NCU03877 C-1-tetrahydrofolate synthase in Neurospora crassa

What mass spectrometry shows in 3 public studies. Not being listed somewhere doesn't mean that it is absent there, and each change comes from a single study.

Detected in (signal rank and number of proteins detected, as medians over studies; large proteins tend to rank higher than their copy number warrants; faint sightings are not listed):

• mycelium; #120 of 3600 (1 study)
• conidia; #180 of 3600 (1 study)
• cultured cells; #190 of 3200 (2 studies, 93 to 280)